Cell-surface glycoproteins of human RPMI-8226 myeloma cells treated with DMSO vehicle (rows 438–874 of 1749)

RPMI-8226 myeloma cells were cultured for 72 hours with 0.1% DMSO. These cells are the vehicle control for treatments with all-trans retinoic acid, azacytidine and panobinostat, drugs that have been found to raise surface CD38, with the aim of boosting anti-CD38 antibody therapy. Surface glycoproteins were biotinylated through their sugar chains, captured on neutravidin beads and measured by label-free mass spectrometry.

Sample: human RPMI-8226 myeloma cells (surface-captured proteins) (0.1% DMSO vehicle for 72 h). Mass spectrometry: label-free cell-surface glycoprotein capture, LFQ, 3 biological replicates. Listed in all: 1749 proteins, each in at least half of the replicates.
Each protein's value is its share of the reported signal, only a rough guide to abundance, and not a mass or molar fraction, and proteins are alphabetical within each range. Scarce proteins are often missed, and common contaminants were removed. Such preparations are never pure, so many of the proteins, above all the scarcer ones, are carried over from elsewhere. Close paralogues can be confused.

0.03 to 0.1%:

| Gene name | Protein name |
| --- | --- |
| ABCF2 | ATP-binding cassette sub-family F member 2 |
| ACP3 | Prostatic acid phosphatase |
| ADCY7 | Adenylate cyclase type 7 |
| AHCY | Adenosylhomocysteinase |
| AP2B1 | AP-2 complex subunit beta |
| AP3B1 | AP-3 complex subunit beta-1 |
| BAZ1B | Tyrosine-protein kinase BAZ1B |
| BUB3 | Mitotic checkpoint protein BUB3 |
| CD99L2 | CD99 antigen-like protein 2 |
| CDC5L | Cell division cycle 5-like protein |
| CDK1 | Cyclin-dependent kinase 1 |
| CHERP | Calcium homeostasis endoplasmic reticulum protein |
| CLIC1 | Chloride intracellular channel protein 1 |
| CLINT1 | Clathrin interactor 1 |
| CS | Citrate synthase, mitochondrial |
| CTPS1 | CTP synthase 1 |
| DDX1 | ATP-dependent RNA helicase DDX1 |
| DDX46 | Probable ATP-dependent RNA helicase DDX46 |
| DLST | Dihydrolipoyllysine-residue succinyltransferase component of 2-oxoglutarate dehydrogenase complex, mitochondrial |
| DSG2 | Desmoglein-2 |
| EIF3I | Eukaryotic translation initiation factor 3 subunit I |
| EIF5B | Eukaryotic translation initiation factor 5B |
| ELAVL1 | ELAV-like protein 1 |
| ERAP2 | Endoplasmic reticulum aminopeptidase 2 |
| ERH | Enhancer of rudimentary homolog |
| ERO1A | ERO1-like protein alpha |
| ERP44 | Endoplasmic reticulum resident protein 44 |
| FEN1 | Flap endonuclease 1 |
| FTSJ3 | pre-rRNA 2'-O-ribose RNA methyltransferase FTSJ3 |
| GALNT2 | Polypeptide N-acetylgalactosaminyltransferase 2 |
| GFPT1 | Glutamine--fructose-6-phosphate aminotransferase [isomerizing] 1 |
| GLG1 | Golgi apparatus protein 1 |
| GNA13 | Guanine nucleotide-binding protein subunit alpha-13 |
| GOLIM4 | Golgi integral membrane protein 4 |
| GSPT1 | Eukaryotic peptide chain release factor GTP-binding subunit ERF3A |
| GTF2I | General transcription factor II-I |
| GTPBP4 | GTP-binding protein 4 |
| HAVCR2 | Hepatitis A virus cellular receptor 2 |
| HNRNPA0 | Heterogeneous nuclear ribonucleoprotein A0 |
| HNRNPUL2 | Heterogeneous nuclear ribonucleoprotein U-like protein 2 |
| HP1BP3 | Heterochromatin protein 1-binding protein 3 |
| ILF2 | Interleukin enhancer-binding factor 2 |
| IRF4 | Interferon regulatory factor 4 |
| ITGB5 | Integrin beta-5 |
| LAIR1 | Leukocyte-associated immunoglobulin-like receptor 1 |
| LDHA | L-lactate dehydrogenase A chain |
| LY75 | Lymphocyte antigen 75 |
| MCM2 | DNA replication licensing factor MCM2 |
| MOGS | Mannosyl-oligosaccharide glucosidase |
| NDUFS2 | NADH dehydrogenase [ubiquinone] iron-sulfur protein 2, mitochondrial |
| NONO | Non-POU domain-containing octamer-binding protein |
| NPTN | Neuroplastin |
| NSF | Vesicle-fusing ATPase |
| OPA1 | Dynamin-like GTPase OPA1, mitochondrial |
| PA2G4 | Proliferation-associated protein 2G4 |
| PGAM5 | Serine/threonine-protein phosphatase PGAM5, mitochondrial |
| PIEZO1 | Piezo-type mechanosensitive ion channel component 1 |
| PLXNA1 | Plexin-A1 |
| PLXNB2 | Plexin-B2 |
| PRDX5 | Peroxiredoxin-5, mitochondrial |
| PSMC2 | 26S proteasome regulatory subunit 7 |
| PSMD3 | 26S proteasome non-ATPase regulatory subunit 3 |
| PUF60 | Poly(U)-binding-splicing factor PUF60 |
| QSOX2 | Sulfhydryl oxidase 2 |
| RBBP7 | Histone-binding protein RBBP7 |
| RBM39 | RNA-binding protein 39 |
| RPL18A | Large ribosomal subunit protein eL20 |
| RPL32 | Large ribosomal subunit protein eL32 |
| RPL38 | Large ribosomal subunit protein eL38 |
| RPS24 | Small ribosomal subunit protein eS24 |
| RPS25 | Small ribosomal subunit protein eS25 |
| RPS7 | Small ribosomal subunit protein eS7 |
| RPSA | Small ribosomal subunit protein uS2 |
| RTCB | RNA-splicing ligase RtcB homolog |
| RUVBL2 | RuvB-like 2 |
| SCP2 | Sterol carrier protein 2 |
| SDHA | Succinate dehydrogenase [ubiquinone] flavoprotein subunit, mitochondrial |
| SLC12A2 | Solute carrier family 12 member 2 |
| SLC25A12 | Electrogenic aspartate/glutamate antiporter SLC25A12, mitochondrial |
| SLC7A6 | Y+L amino acid transporter 2 |
| SMC1A | Structural maintenance of chromosomes protein 1A |
| SMC2 | Structural maintenance of chromosomes protein 2 |
| SRP68 | Signal recognition particle subunit SRP68 |
| SRRM1 | Serine/arginine repetitive matrix protein 1 |
| SRSF3 | Serine/arginine-rich splicing factor 3 |
| SRSF6 | Serine/arginine-rich splicing factor 6 |
| SYNCRIP | Heterogeneous nuclear ribonucleoprotein Q |
| TAGLN2 | Transgelin-2 |
| TMEM30A | Cell cycle control protein 50A |
| TUBA4A | Tubulin alpha-4A chain |
| UFL1 | E3 UFM1-protein ligase 1 |
| UQCRC1 | Cytochrome b-c1 complex subunit 1, mitochondrial |
| YWHAE | 14-3-3 protein epsilon |
| YWHAQ | 14-3-3 protein theta |
| ZC3HAV1 | Zinc finger CCCH-type antiviral protein 1 |

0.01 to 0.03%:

| Gene name | Protein name |
| --- | --- |
| AARSD1 | Alanyl-tRNA editing protein Aarsd1 |
| ABCF1 | ATP-binding cassette sub-family F member 1 |
| ABHD12 | Lysophosphatidylserine lipase ABHD12 |
| ACADVL | Very long-chain specific acyl-CoA dehydrogenase, mitochondrial |
| ACIN1 | Apoptotic chromatin condensation inducer in the nucleus |
| ACP2 | Lysosomal acid phosphatase |
| ACTN4 | Alpha-actinin-4 |
| ADAM10 | Disintegrin and metalloproteinase domain-containing protein 10 |
| ADAM15 | Disintegrin and metalloproteinase domain-containing protein 15 |
| ADAM17 | Disintegrin and metalloproteinase domain-containing protein 17 |
| AFG3L2 | Mitochondrial inner membrane m-AAA protease component AFG3L2 |
| AIMP1 | Aminoacyl tRNA synthase complex-interacting multifunctional protein 1 |
| AIMP2 | Aminoacyl tRNA synthase complex-interacting multifunctional protein 2 |
| ALCAM | CD166 antigen |
| ALDH9A1 | 4-trimethylaminobutyraldehyde dehydrogenase |
| ALG1 | Chitobiosyldiphosphodolichol beta-mannosyltransferase |
| AP3D1 | AP-3 complex subunit delta-1 |
| APMAP | Adipocyte plasma membrane-associated protein |
| ARCN1 | Coatomer subunit delta |
| ARF1/ARF3 | ADP-ribosylation factor 1 |
| ARHGAP4 | Rho GTPase-activating protein 4 |
| ARHGEF1 | Rho guanine nucleotide exchange factor 1 |
| ASNS | Asparagine synthetase [glutamine-hydrolyzing] |
| ATL3 | Atlastin-3 |
| ATP11B | Phospholipid-transporting ATPase IF |
| ATP11C | Phospholipid-transporting ATPase IG |
| ATP13A1 | Endoplasmic reticulum transmembrane helix translocase |
| ATP5MG | ATP synthase F(0) complex subunit g, mitochondrial |
| ATP5PO | ATP synthase peripheral stalk subunit OSCP, mitochondrial |
| ATP6V0D1 | V-type proton ATPase subunit d 1 |
| ATP7A | Copper-transporting ATPase 1 |
| ATXN2L | Ataxin-2-like protein |
| B3GAT3 | Galactosylgalactosylxylosylprotein 3-beta-glucuronosyltransferase 3 |
| BOLA2 | BolA-like protein 2 |
| BTN2A1 | Butyrophilin subfamily 2 member A1 |
| BTN3A2 | Butyrophilin subfamily 3 member A2 |
| CAPN1 | Calpain-1 catalytic subunit |
| CAPZB | F-actin-capping protein subunit beta |
| CARM1 | Histone-arginine methyltransferase CARM1 |
| CARMIL1 | F-actin-uncapping protein LRRC16A |
| CARMIL2 | Capping protein, Arp2/3 and myosin-I linker protein 2 |
| CCAR2 | Cell cycle and apoptosis regulator protein 2 |
| CD300A | CMRF35-like molecule 8 |
| CD33 | Myeloid cell surface antigen CD33 |
| CD46 | Membrane cofactor protein |
| CD70 | CD70 antigen |
| CD86 | T-lymphocyte activation antigen CD86 |
| CD99 | CD99 antigen |
| CDC42 | Cell division control protein 42 homolog |
| CEBPZ | CCAAT/enhancer-binding protein zeta |
| CHCHD3 | MICOS complex subunit MIC19 |
| CHRM3 | Muscarinic acetylcholine receptor M3 |
| CLPX | ATP-dependent clpX-like chaperone, mitochondrial |
| CNNM3 | Metal transporter CNNM3 |
| CNNM4 | Metal transporter CNNM4 |
| CNP | 2',3'-cyclic-nucleotide 3'-phosphodiesterase |
| COLGALT1 | Procollagen galactosyltransferase 1 |
| COPE | Coatomer subunit epsilon |
| CORO1C | Coronin-1C |
| CORO7 | Coronin-7 |
| COX5B | Cytochrome c oxidase subunit 5B, mitochondrial |
| COX6A1 | Cytochrome c oxidase subunit 6A1, mitochondrial |
| COX6C | Cytochrome c oxidase subunit 6C |
| CPD | Carboxypeptidase D |
| CRIP1 | Cysteine-rich protein 1 |
| CSDE1 | Cold shock domain-containing protein E1 |
| CSRP1 | Cysteine and glycine-rich protein 1 |
| CYB5R3 | NADH-cytochrome b5 reductase 3 |
| DAG1 | Dystroglycan 1 |
| DDB1 | DNA damage-binding protein 1 |
| DDX10 | Probable ATP-dependent RNA helicase DDX10 |
| DDX18 | ATP-dependent RNA helicase DDX18 |
| DDX23 | Probable ATP-dependent RNA helicase DDX23 |
| DDX24 | ATP-dependent RNA helicase DDX24 |
| DECR1 | 2,4-dienoyl-CoA reductase [(3E)-enoyl-CoA-producing], mitochondrial |
| DEK | Protein DEK |
| DIAPH1 | Protein diaphanous homolog 1 |
| DIMT1 | Dimethyladenosine transferase |
| DLG1 | Disks large homolog 1 |
| DNAJA1 | DnaJ homolog subfamily A member 1 |
| DNAJA2 | DnaJ homolog subfamily A member 2 |
| DNAJA3 | DnaJ homolog subfamily A member 3, mitochondrial |
| DNMT1 | DNA (cytosine-5)-methyltransferase 1 |
| DOCK10 | Dedicator of cytokinesis protein 10 |
| DPM1 | Dolichol-phosphate mannosyltransferase subunit 1 |
| DPYSL2 | Dihydropyrimidinase-related protein 2 |
| DSP | Desmoplakin |
| DYNLL2/DYNLL1 | Dynein light chain 2, cytoplasmic |
| ECH1 | Delta(3,5)-Delta(2,4)-dienoyl-CoA isomerase, mitochondrial |
| EIF2S3/EIF2S3B | Eukaryotic translation initiation factor 2 subunit 3 |
| EIF3C/EIF3CL | Eukaryotic translation initiation factor 3 subunit C |
| EIF3D | Eukaryotic translation initiation factor 3 subunit D |
| EIF3E | Eukaryotic translation initiation factor 3 subunit E |
| EIF3G | Eukaryotic translation initiation factor 3 subunit G |
| EIF3L | Eukaryotic translation initiation factor 3 subunit L |
| EIF4A3 | Eukaryotic initiation factor 4A-III |
| ELOB | Elongin-B |
| ELOC | Elongin-C |
| EMB | Embigin |
| EPB41 | Protein 4.1 |
| ERGIC1 | Endoplasmic reticulum-Golgi intermediate compartment protein 1 |
| ERGIC2 | Endoplasmic reticulum-Golgi intermediate compartment protein 2 |
| ERGIC3 | Endoplasmic reticulum-Golgi intermediate compartment protein 3 |
| ERLIN2 | Erlin-2 |
| ERP29 | Endoplasmic reticulum resident protein 29 |
| ETFB | Electron transfer flavoprotein subunit beta |
| FARSA | Phenylalanine--tRNA ligase alpha subunit |
| FARSB | Phenylalanine--tRNA ligase beta subunit |
| FCRLA | Fc receptor-like A |
| FLAD1 | FAD synthase |
| FN1 | Fibronectin |
| FXR1 | RNA-binding protein FXR1 |
| G3BP1 | Ras GTPase-activating protein-binding protein 1 |
| GAR1 | H/ACA ribonucleoprotein complex subunit 1 |
| GATAD2B | Transcriptional repressor p66-beta |
| GEMIN5 | Gem-associated protein 5 |
| GFM1 | Elongation factor G, mitochondrial |
| GLS | Glutaminase kidney isoform, mitochondrial |
| GNAI3/GNAI1 | Guanine nucleotide-binding protein G(i) subunit alpha-3 |
| GNL2 | Nucleolar GTP-binding protein 2 |
| GPATCH4 | G patch domain-containing protein 4 |
| H2BC21/H2BC3/H2BC17/… | Histone H2B type 2-E |
| HACD3 | Very-long-chain (3R)-3-hydroxyacyl-CoA dehydratase 3 |
| HADH | Hydroxyacyl-coenzyme A dehydrogenase, mitochondrial |
| HCFC1 | Host cell factor 1 |
| HIBCH | 3-hydroxyisobutyryl-CoA hydrolase, mitochondrial |
| HM13 | Signal peptide peptidase |
| HMGB1/HMGB1P1 | High mobility group protein B1 |
| HNRNPA3 | Heterogeneous nuclear ribonucleoprotein A3 |
| HNRNPF | Heterogeneous nuclear ribonucleoprotein F |
| HNRNPUL1 | Heterogeneous nuclear ribonucleoprotein U-like protein 1 |
| HSP90AB2P | Putative heat shock protein HSP 90-beta 2 |
| HSPH1 | Heat shock protein 105 kDa |
| HUWE1 | E3 ubiquitin-protein ligase HUWE1 |
| IDH3A | Isocitrate dehydrogenase [NAD] subunit alpha, mitochondrial |
| IDH3B | Isocitrate dehydrogenase [NAD] subunit beta, mitochondrial |
| IGF1R | Insulin-like growth factor 1 receptor |
| IGF2BP3 | Insulin-like growth factor 2 mRNA-binding protein 3 |
| IGF2R | Cation-independent mannose-6-phosphate receptor |
| INSR | Insulin receptor |
| IPO5 | Importin-5 |
| ITGB1 | Integrin beta-1 |
| KDM2A | Lysine-specific demethylase 2A |
| KIAA2013 | Uncharacterized protein KIAA2013 |
| KIDINS220 | Kinase D-interacting substrate of 220 kDa |
| KPNA2 | Importin subunit alpha-1 |
| KTN1 | Kinectin |
| LACTB | Serine beta-lactamase-like protein LACTB, mitochondrial |
| LRRC8C | Volume-regulated anion channel subunit LRRC8C |
| LSS | Lanosterol synthase |
| LUC7L3 | Luc7-like protein 3 |
| MACROH2A1 | Core histone macro-H2A.1 |
| MAGT1 | Dolichyl-diphosphooligosaccharide--protein glycosyltransferase subunit MAGT1 |
| MAP2K1 | Dual specificity mitogen-activated protein kinase kinase 1 |
| MAP4 | Microtubule-associated protein 4 |
| MAT2A | S-adenosylmethionine synthase isoform type-2 |
| ME2 | NAD-dependent malic enzyme, mitochondrial |
| MESD | LRP chaperone MESD |
| MFGE8 | Lactadherin |
| MGAT1 | Alpha-1,3-mannosyl-glycoprotein 2-beta-N-acetylglucosaminyltransferase |
| MRPL12 | Large ribosomal subunit protein bL12m |
| MRPL15 | Large ribosomal subunit protein uL15m |
| MRPL28 | Large ribosomal subunit protein bL28m |
| MRPL43 | Large ribosomal subunit protein mL43 |
| MRPS22 | Small ribosomal subunit protein mS22 |
| MRPS31 | Small ribosomal subunit protein mS31 |
| MRPS7 | Small ribosomal subunit protein uS7m |
| MSH2 | DNA mismatch repair protein Msh2 |
| MSH6 | DNA mismatch repair protein Msh6 |
| MSN | Moesin |
| MTREX | Exosome RNA helicase MTR4 |
| MYBBP1A | Myb-binding protein 1A |
| MYL11 | Myosin regulatory light chain 11 |
| MZB1 | Marginal zone B- and B1-cell-specific protein |
| NAA15 | N-alpha-acetyltransferase 15, NatA auxiliary subunit |
| NASP | Nuclear autoantigenic sperm protein |
| NAT10 | RNA cytidine acetyltransferase |
| NCAPD2 | Condensin complex subunit 1 |
| NCKAP1L | Nck-associated protein 1-like |
| NCLN | BOS complex subunit NCLN |
| NCSTN | Nicastrin |
| NDUFA9 | NADH dehydrogenase [ubiquinone] 1 alpha subcomplex subunit 9, mitochondrial |
| NDUFB11 | NADH dehydrogenase [ubiquinone] 1 beta subcomplex subunit 11, mitochondrial |
| NDUFS3 | NADH dehydrogenase [ubiquinone] iron-sulfur protein 3, mitochondrial |
| NHERF1 | Na(+)/H(+) exchange regulatory cofactor NHE-RF1 |
| NIBAN1 | Protein Niban 1 |
| NME2/NME2P1 | Nucleoside diphosphate kinase B |
| NOLC1 | Nucleolar and coiled-body phosphoprotein 1 |
| NOTCH2 | Neurogenic locus notch homolog protein 2 |
| NPEPPS | Puromycin-sensitive aminopeptidase |
| NUDC | Nuclear migration protein nudC |
| NUDT21 | Cleavage and polyadenylation specificity factor subunit 5 |
| NUP155 | Nuclear pore complex protein Nup155 |
| NUP93 | Nuclear pore complex protein Nup93 |
| OXCT1 | Succinyl-CoA:3-ketoacid coenzyme A transferase 1, mitochondrial |
| PARK7 | Parkinson disease protein 7 |
| PCK2 | Phosphoenolpyruvate carboxykinase [GTP], mitochondrial |
| PCNA | Proliferating cell nuclear antigen |
| PCYOX1 | Prenylcysteine oxidase 1 |
| PCYOX1L | Prenylcysteine oxidase 1-like |
| PDHA1 | Pyruvate dehydrogenase E1 component subunit alpha, somatic form, mitochondrial |
| PES1 | Pescadillo homolog |
| PFKL | ATP-dependent 6-phosphofructokinase, liver type |
| PFKM | ATP-dependent 6-phosphofructokinase, muscle type |
| PGD | 6-phosphogluconate dehydrogenase, decarboxylating |
| PIGT | GPI-anchor transamidase component PIGT |
| PITRM1 | Presequence protease, mitochondrial |
| PLEK | Pleckstrin |
| PLOD3 | Multifunctional procollagen lysine hydroxylase and glycosyltransferase LH3 |
| PMPCA | Mitochondrial-processing peptidase subunit alpha |
| PNN | Pinin |
| POLR2A | DNA-directed RNA polymerase II subunit RPB1 |
| POLR2B | DNA-directed RNA polymerase II subunit RPB2 |
| PPA1 | Inorganic pyrophosphatase |
| PPP1CA | Serine/threonine-protein phosphatase PP1-alpha catalytic subunit |
| PPP2R1A | Serine/threonine-protein phosphatase 2A 65 kDa regulatory subunit A alpha isoform |
| PPP2R2A | Serine/threonine-protein phosphatase 2A 55 kDa regulatory subunit B alpha isoform |
| PRDX3 | Thioredoxin-dependent peroxide reductase, mitochondrial |
| PRDX6 | Peroxiredoxin-6 |
| PRMT1 | Protein arginine N-methyltransferase 1 |
| PRP4K | Serine/threonine-protein kinase PRP4 homolog |
| PRPF3 | U4/U6 small nuclear ribonucleoprotein Prp3 |
| PRPS1/PRPS1L1 | Ribose-phosphate pyrophosphokinase 1 |
| PSMA7/PSMA8 | Proteasome subunit alpha type-7 |
| PSMC1 | 26S proteasome regulatory subunit 4 |
| PSMC5 | 26S proteasome regulatory subunit 8 |
| PSMD1 | 26S proteasome non-ATPase regulatory subunit 1 |
| PSMD13 | 26S proteasome non-ATPase regulatory subunit 13 |
| PSMD6 | 26S proteasome non-ATPase regulatory subunit 6 |
| PSME2 | Proteasome activator complex subunit 2 |
| PSME3 | Proteasome activator complex subunit 3 |
| PTBP1 | Polypyrimidine tract-binding protein 1 |
| PYCR2 | Pyrroline-5-carboxylate reductase 2 |
| RAB11A/RAB11B | Ras-related protein Rab-11A |
| RAB14 | Ras-related protein Rab-14 |
| RAB18 | Ras-related protein Rab-18 |
| RAB1A | Ras-related protein Rab-1A |
| RAB27A | Ras-related protein Rab-27A |
| RAB5C | Ras-related protein Rab-5C |
| RAB7A | Ras-related protein Rab-7a |
| RAD50 | DNA repair protein RAD50 |
| RANBP2 | E3 SUMO-protein ligase RanBP2 |
| RANGAP1 | Ran GTPase-activating protein 1 |
| RBM28 | RNA-binding protein 28 |
| REPIN1 | DNA-binding protein REPIN1 |
| RPL13A | Large ribosomal subunit protein uL13 |
| RPL14 | Large ribosomal subunit protein eL14 |
| RPL23A | Large ribosomal subunit protein uL23 |
| RPL35 | Large ribosomal subunit protein uL29 |
| RPL36 | Large ribosomal subunit protein eL36 |
| RPL9 | Large ribosomal subunit protein uL6 |
| RPS12 | Small ribosomal subunit protein eS12 |
| RPS13 | Small ribosomal subunit protein uS15 |
| RPS18 | Small ribosomal subunit protein uS13 |
| RPS27L | Ribosomal protein eS27-like |
| RPS6KA1 | Ribosomal protein S6 kinase alpha-1 |
| RRP12 | RRP12-like protein |
| RRP1B | Ribosomal RNA processing protein 1 homolog B |
| RTN3 | Reticulon-3 |
| RTN4 | Reticulon-4 |
| RUVBL1 | RuvB-like 1 |
| S100A11 | Protein S100-A11 |
| SAMHD1 | Deoxynucleoside triphosphate triphosphohydrolase SAMHD1 |
| SAMM50 | Sorting and assembly machinery component 50 homolog |
| SART1 | U4/U6.U5 tri-snRNP-associated protein 1 |
| SART3 | Spliceosome associated factor 3, U4/U6 recycling protein |
| SCAMP3 | Secretory carrier-associated membrane protein 3 |
| SCARB2 | Lysosome membrane protein 2 |
| SEC22B | Vesicle-trafficking protein SEC22b |
| SEC31A | Protein transport protein Sec31A |
| SEC61A1/SEC61A2 | Protein transport protein Sec61 subunit alpha isoform 1 |
| SEC63 | Translocation protein SEC63 homolog |
| SEH1L | Nucleoporin SEH1 |
| SEL1L | Protein sel-1 homolog 1 |
| SERBP1 | SERPINE1 mRNA-binding protein 1 |
| SF3A1 | Splicing factor 3A subunit 1 |
| SF3A3 | Splicing factor 3A subunit 3 |
| SF3B2 | Splicing factor 3B subunit 2 |
| SF3B5 | Splicing factor 3B subunit 5 |
| SFN | 14-3-3 protein sigma |
| SLC12A7 | Solute carrier family 12 member 7 |
| SLC16A3 | Monocarboxylate transporter 4 |
| SLC25A11 | Mitochondrial 2-oxoglutarate/malate carrier protein |
| SLC25A22 | Mitochondrial glutamate carrier 1 |
| SLC39A10 | Zinc transporter ZIP10 |
| SLC39A14 | Metal cation symporter ZIP14 |
| SLC4A7 | Sodium bicarbonate cotransporter 3 |
| SLC5A6 | Sodium-dependent multivitamin transporter |
| SLC6A6 | Sodium- and chloride-dependent taurine transporter |
| SLC6A9 | Sodium- and chloride-dependent glycine transporter 1 |
| SLC9A1 | Sodium/hydrogen exchanger 1 |
| SLIRP | SRA stem-loop-interacting RNA-binding protein, mitochondrial |
| SMARCA4 | SWI/SNF-related matrix-associated actin-dependent regulator of chromatin subfamily A member 4 |
| SMARCC2 | SWI/SNF complex subunit SMARCC2 |
| SMARCD2 | SWI/SNF-related matrix-associated actin-dependent regulator of chromatin subfamily D member 2 |
| SMC3 | Structural maintenance of chromosomes protein 3 |
| SNRPA | U1 small nuclear ribonucleoprotein A |
| SNRPA1 | U2 small nuclear ribonucleoprotein A' |
| SNU13 | NHP2-like protein 1 |
| SON | Protein SON |
| SQSTM1 | Sequestosome-1 |
| SRM | Spermidine synthase |
| SRPRA | Signal recognition particle receptor subunit alpha |
| SRPRB | Signal recognition particle receptor subunit beta |
| SRRT | Serrate RNA effector molecule homolog |
| SRSF11 | Serine/arginine-rich splicing factor 11 |
| SRSF7 | Serine/arginine-rich splicing factor 7 |
| SSBP1 | Single-stranded DNA-binding protein, mitochondrial |
| SUCLA2 | Succinate--CoA ligase [ADP-forming] subunit beta, mitochondrial |
| SUMF2 | Inactive C-alpha-formylglycine-generating enzyme 2 |
| SUPT5H | Transcription elongation factor SPT5 |
| TAF15 | TATA-binding protein-associated factor 2N |
| TAP2 | Antigen peptide transporter 2 |
| TARDBP | TAR DNA-binding protein 43 |
| TBL1XR1 | F-box-like/WD repeat-containing protein TBL1XR1 |
| TBL2 | Transducin beta-like protein 2 |
| THOC2 | THO complex subunit 2 |
| TIMM44 | Mitochondrial import inner membrane translocase subunit TIM44 |
| TM9SF3 | Transmembrane 9 superfamily member 3 |
| TMED4 | Transmembrane emp24 domain-containing protein 4 |
| TMED9 | Transmembrane emp24 domain-containing protein 9 |
| TMEM214 | Transmembrane protein 214 |
| TMT1A | Thiol S-methyltransferase TMT1A |
| TNPO1 | Transportin-1 |
| TOR1AIP1 | Torsin-1A-interacting protein 1 |
| TRIM27 | Zinc finger protein RFP |
| TRIP13 | Pachytene checkpoint protein 2 homolog |
| TUBB2B | Tubulin beta-2B chain |
| U2AF1 | Splicing factor U2AF 35 kDa subunit |
| U2AF2 | Splicing factor U2AF 65 kDa subunit |
| UBR4 | E3 ubiquitin-protein ligase UBR4 |
| UBTF | Nucleolar transcription factor 1 |
| UPF1 | Regulator of nonsense transcripts 1 |
| USO1 | General vesicular transport factor p115 |
| VAPA | Vesicle-associated membrane protein-associated protein A |
| VDAC1 | Non-selective voltage-gated ion channel VDAC1 |
| VPS35 | Vacuolar protein sorting-associated protein 35 |
| WASF2 | Actin-binding protein WASF2 |
| XPO1 | Exportin-1 |
| XRN2 | 5'-3' exoribonuclease 2 |
| YARS1 | Tyrosine--tRNA ligase, cytoplasmic |
| YBX1 | Y-box-binding protein 1 |